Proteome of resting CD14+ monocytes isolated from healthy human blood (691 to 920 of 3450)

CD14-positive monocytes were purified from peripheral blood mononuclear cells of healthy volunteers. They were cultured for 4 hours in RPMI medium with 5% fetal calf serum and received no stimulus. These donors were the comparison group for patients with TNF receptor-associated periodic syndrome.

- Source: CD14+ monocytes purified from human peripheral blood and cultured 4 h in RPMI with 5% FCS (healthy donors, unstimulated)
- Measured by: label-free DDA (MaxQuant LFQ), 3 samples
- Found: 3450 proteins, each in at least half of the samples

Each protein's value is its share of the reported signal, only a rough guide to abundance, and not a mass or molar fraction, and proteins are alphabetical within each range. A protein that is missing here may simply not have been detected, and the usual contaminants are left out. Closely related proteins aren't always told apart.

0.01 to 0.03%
- ABRACL – Costars family protein ABRACL
- ADAR – Double-stranded RNA-specific adenosine deaminase
- ADSS2 – Adenylosuccinate synthetase isozyme 2
- AHCY – Adenosylhomocysteinase
- AHCYL1 – S-adenosylhomocysteine hydrolase-like protein 1
- AIMP1 – Aminoacyl tRNA synthase complex-interacting multifunctional protein 1
- ALDH4A1 – Delta-1-pyrroline-5-carboxylate dehydrogenase, mitochondrial
- ALDH9A1 – 4-trimethylaminobutyraldehyde dehydrogenase
- ALDOC – Fructose-bisphosphate aldolase C
- APEH – Acylamino-acid-releasing enzyme
- API5 – Apoptosis inhibitor 5
- APPL1 – DCC-interacting protein 13-alpha
- ARAP1 – Arf-GAP with Rho-GAP domain, ANK repeat and PH domain-containing protein 1
- ARHGAP25 – Rho GTPase-activating protein 25
- ARHGEF6 – Rho guanine nucleotide exchange factor 6
- ARL6IP5 – PRA1 family protein 3
- ATOX1 – Copper transport protein ATOX1
- BACC1 – BPTF-associated chromatin complex component 1
- BAX – Apoptosis regulator BAX
- BTF3L4 – Transcription factor BTF3 homolog 4
- CELF2 – CUGBP Elav-like family member 2
- CHD4 – Chromodomain-helicase-DNA-binding protein 4
- CLTB – Clathrin light chain B
- CMPK1 – UMP-CMP kinase
- CS – Citrate synthase, mitochondrial
- CSRP1 – Cysteine and glycine-rich protein 1
- CTSB – Cathepsin B
- CTSC – Dipeptidyl peptidase 1
- DCTN2 – Dynactin subunit 2
- DDT/DDTL – D-dopachrome decarboxylase
- DDX19B/DDX19A – ATP-dependent RNA helicase DDX19B
- DDX39A – ATP-dependent RNA helicase DDX39A
- DEF6 – Differentially expressed in FDCP 6 homolog
- DKC1 – H/ACA ribonucleoprotein complex subunit DKC1
- DNAJC8 – DnaJ homolog subfamily C member 8
- DNAJC9 – DnaJ homolog subfamily C member 9
- DNM1L – Dynamin-1-like protein
- DNM2 – Dynamin-2
- DOK2 – Docking protein 2
- DYNC1I2 – Cytoplasmic dynein 1 intermediate chain 2
- DYSF – Dysferlin
- ECI1 – Enoyl-CoA delta isomerase 1, mitochondrial
- EDC4 – Enhancer of mRNA-decapping protein 4
- EEA1 – Early endosome antigen 1
- EFTUD2 – 116 kDa U5 small nuclear ribonucleoprotein component
- EHD4 – EH domain-containing protein 4
- EIF3I – Eukaryotic translation initiation factor 3 subunit I
- EIF4B – Eukaryotic translation initiation factor 4B
- EIF4G1 – Eukaryotic translation initiation factor 4 gamma 1
- EMD – Emerin
- EPB41L3 – Band 4.1-like protein 3
- ERLIN2 – Erlin-2
- ETHE1 – Persulfide dioxygenase ETHE1, mitochondrial
- F8W031 – DUF3456 domain-containing protein
- FAM107B – Protein FAM107B
- Fau – Ubiquitin-like FUBI-ribosomal protein eS30 fusion protein
- FBL – rRNA 2'-O-methyltransferase fibrillarin
- FCER1G – High affinity immunoglobulin epsilon receptor subunit gamma
- G3BP1 – Ras GTPase-activating protein-binding protein 1
- GALK1 – Galactokinase
- GCA – Grancalcin
- GIT2 – ARF GTPase-activating protein GIT2
- GLE1 – mRNA export factor GLE1
- GMFB – Glia maturation factor beta
- GMIP – GEM-interacting protein
- GRHPR – Glyoxylate reductase/hydroxypyruvate reductase
- GRIPAP1 – GRIP1-associated protein 1
- GSR – Glutathione reductase, mitochondrial
- GSS – Glutathione synthetase
- H1-0 – Histone H1.0
- HCFC1 – Host cell factor 1
- HDLBP – Vigilin
- HK1 – Hexokinase-1
- HNRNPH2 – Heterogeneous nuclear ribonucleoprotein H2
- HPRT1 – Hypoxanthine-guanine phosphoribosyltransferase
- HSD17B4 – Peroxisomal multifunctional enzyme type 2
- HUWE1 – E3 ubiquitin-protein ligase HUWE1
- IDH3A – Isocitrate dehydrogenase [NAD] subunit alpha, mitochondrial
- IFI16 – Gamma-interferon-inducible protein 16
- IMPDH1 – Inosine-5'-monophosphate dehydrogenase 1
- INPP5D – Phosphatidylinositol 3,4,5-trisphosphate 5-phosphatase 1
- ITGAL – Integrin alpha-L
- ITGB1 – Integrin beta-1
- ITGB3 – Integrin beta-3
- JPT1 – Jupiter microtubule associated homolog 1
- KARS1 – Lysine--tRNA ligase
- KIF5B – Kinesin-1 heavy chain
- KTN1 – Kinectin
- LBR – Delta(14)-sterol reductase LBR
- LILRB2 – Leukocyte immunoglobulin like receptor B2
- LRRC47 – Leucine-rich repeat-containing protein 47
- LRRC59 – Leucine-rich repeat-containing protein 59
- LTF – Lactotransferrin
- LYN – Tyrosine-protein kinase Lyn
- MAN2B1 – Lysosomal alpha-mannosidase
- MAPK1 – Mitogen-activated protein kinase 1
- MAPK14 – Mitogen-activated protein kinase 14
- MARCKS – Myristoylated alanine-rich C-kinase substrate
- NACA – Nascent polypeptide-associated complex subunit alpha
- NDRG1 – Protein NDRG1
- NDUFA5 – NADH dehydrogenase [ubiquinone] 1 alpha subcomplex subunit 5
- NDUFS6 – NADH dehydrogenase [ubiquinone] iron-sulfur protein 6, mitochondrial
- NDUFV3 – NADH dehydrogenase [ubiquinone] flavoprotein 3, mitochondrial
- NEDD8 – Ubiquitin-like protein NEDD8
- NIBAN1 – Protein Niban 1
- NIBAN2 – Protein Niban 2
- NOP56 – Nucleolar protein 56
- NPEPPS – Puromycin-sensitive aminopeptidase
- NSF – Vesicle-fusing ATPase
- NSFL1C – NSFL1 cofactor p47
- NUCB2 – Nucleobindin-2
- NUDT5 – ADP-sugar pyrophosphatase
- PARP1 – Poly [ADP-ribose] polymerase 1
- PDCD5 – Programmed cell death protein 5
- PDHB – Pyruvate dehydrogenase E1 component subunit beta, mitochondrial
- PDLIM1 – PDZ and LIM domain protein 1
- PGM1 – Phosphoglucomutase-1
- PICALM – Phosphatidylinositol-binding clathrin assembly protein
- PIN1 – Peptidyl-prolyl cis-trans isomerase NIMA-interacting 1
- PLCG2 – 1-phosphatidylinositol 4,5-bisphosphate phosphodiesterase gamma-2
- PNN – Pinin
- PNP – Purine nucleoside phosphorylase
- PPA2 – Inorganic pyrophosphatase 2, mitochondrial
- PPIF – Peptidyl-prolyl cis-trans isomerase F, mitochondrial
- PRKAR2A – cAMP-dependent protein kinase type II-alpha regulatory subunit
- PRKCB – Protein kinase C beta type
- PRPF19 – Pre-mRNA-processing factor 19
- PRPF40A – Pre-mRNA-processing factor 40 homolog A
- PRTN3 – Myeloblastin
- PSMA3 – Proteasome subunit alpha type-3
- PSMA6 – Proteasome subunit alpha type-6
- PSMB1 – Proteasome subunit beta type-1
- PSMB8 – Proteasome subunit beta type-8
- PSMC1 – 26S proteasome regulatory subunit 4
- PSMD4 – 26S proteasome non-ATPase regulatory subunit 4
- PSMD6 – 26S proteasome non-ATPase regulatory subunit 6
- PSMD9 – 26S proteasome non-ATPase regulatory subunit 9
- PSPC1 – Paraspeckle component 1
- PSTPIP1 – Proline-serine-threonine phosphatase-interacting protein 1
- PUF60 – Poly(U)-binding-splicing factor PUF60
- PYM1 – Partner of Y14 and mago
- RAB11B/RAB11A – Ras-related protein Rab-11B
- RAB1B/RAB1C – Ras-related protein Rab-1B
- RAB5C – Ras-related protein Rab-5C
- RAB8A – Ras-related protein Rab-8A
- RANBP2 – E3 SUMO-protein ligase RanBP2
- RBBP7 – Histone-binding protein RBBP7
- RPE – Ribulose-phosphate 3-epimerase
- RPL18 – Large ribosomal subunit protein eL18
- RPL31 – Large ribosomal subunit protein eL31
- RPL9 – Large ribosomal subunit protein uL6
- RPS25 – Small ribosomal subunit protein eS25
- RPS26/RPS26P11 – Small ribosomal subunit protein eS26
- RUVBL2 – RuvB-like 2
- SARS1 – Serine--tRNA ligase, cytoplasmic
- SART1 – U4/U6.U5 tri-snRNP-associated protein 1
- SEC22B – Vesicle-trafficking protein SEC22b
- SERPINA3 – Alpha-1-antichymotrypsin
- SERPINB6 – Serpin B6
- SH3BP1 – SH3 domain-binding protein 1
- SIRPA – Tyrosine-protein phosphatase non-receptor type substrate 1
- SKAP2 – Src kinase-associated phosphoprotein 2
- SKP1 – S-phase kinase-associated protein 1
- SMAP – Small acidic protein
- SMARCC2 – SWI/SNF complex subunit SMARCC2
- SNAP23 – Synaptosomal-associated protein 23
- SNRNP200 – U5 small nuclear ribonucleoprotein 200 kDa helicase
- SNU13 – NHP2-like protein 1
- SNW1 – SNW domain-containing protein 1
- SNX1 – Sorting nexin-1
- SQSTM1 – Sequestosome-1
- SRPRB – Signal recognition particle receptor subunit beta
- SRSF4 – Serine/arginine-rich splicing factor 4
- TAF15 – TATA-binding protein-associated factor 2N
- TMX1 – Thioredoxin-related transmembrane protein 1
- TRIM25 – E3 ubiquitin/ISG15 ligase TRIM25
- TXNDC12 – Thioredoxin domain-containing protein 12
- TXNDC17 – Thioredoxin domain-containing protein 17
- U2AF2 – Splicing factor U2AF 65 kDa subunit
- UBA2 – SUMO-activating enzyme subunit 2
- UBA7 – Ubiquitin-like modifier-activating enzyme 7
- UBAP2L – Ubiquitin-associated protein 2-like
- UBE2V2 – Ubiquitin-conjugating enzyme E2 variant 2
- VAMP3 – Vesicle-associated membrane protein 3
- YARS1 – Tyrosine--tRNA ligase, cytoplasmic
- ZNF185 – Zinc finger protein 185

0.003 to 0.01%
- AKR7A2 – Aflatoxin B1 aldehyde reductase member 2
- ALDH16A1 – Aldehyde dehydrogenase family 16 member A1
- AP3D1 – AP-3 complex subunit delta-1
- ATAD3A – ATPase family AAA domain-containing protein 3A
- BOLA2 – BolA-like protein 2
- CAND1 – Cullin-associated NEDD8-dissociated protein 1
- CCDC88A – Girdin
- CYB5R3 – NADH-cytochrome b5 reductase 3
- DDRGK1 – DDRGK domain-containing protein 1
- DDX1 – ATP-dependent RNA helicase DDX1
- EIF2S3/EIF2S3B – Eukaryotic translation initiation factor 2 subunit 3
- EIF3G – Eukaryotic translation initiation factor 3 subunit G
- EIF5 – Eukaryotic translation initiation factor 5
- ELMO1 – Engulfment and cell motility protein 1
- GOT2 – Aspartate aminotransferase, mitochondrial
- HMGB3 – High mobility group protein B3
- JUNB – Transcription factor JunB
- LRCH4 – Leucine-rich repeat and calponin homology domain-containing protein 4
- MTA2 – Metastasis-associated protein MTA2
- NDUFV2 – NADH dehydrogenase [ubiquinone] flavoprotein 2, mitochondrial
- NIT2 – Omega-amidase NIT2
- NOP58 – Nucleolar protein 58
- NUCKS1 – Nuclear ubiquitous casein and cyclin-dependent kinase substrate 1
- PDLIM2 – PDZ and LIM domain protein 2
- PFAS – Phosphoribosylformylglycinamidine synthase
- PFKL – ATP-dependent 6-phosphofructokinase, liver type
- PKN1 – Serine/threonine-protein kinase N1
- PLCB2 – 1-phosphatidylinositol 4,5-bisphosphate phosphodiesterase beta-2
- PPP1R9B – Neurabin-2
- PREX1 – Phosphatidylinositol 3,4,5-trisphosphate-dependent Rac exchanger 1 protein
- PSMD7 – 26S proteasome non-ATPase regulatory subunit 7
- PTPN12 – Tyrosine-protein phosphatase non-receptor type 12
- RPA1 – Replication protein A 70 kDa DNA-binding subunit
- SLC2A3/SLC2A14 – Solute carrier family 2, facilitated glucose transporter member 3
- SNRNP70 – U1 small nuclear ribonucleoprotein 70 kDa
- SNRPD1 – Small nuclear ribonucleoprotein Sm D1
- STOM – Stomatin
- STOML2 – Stomatin-like protein 2, mitochondrial
- SYNE2 – Nesprin-2
- TKFC – Triokinase/FMN cyclase
- TMEM109 – Voltage-gated monoatomic cation channel TMEM109
- TPP2 – Tripeptidyl-peptidase 2
- TST – Thiosulfate sulfurtransferase
- TUBB1 – Tubulin beta-1 chain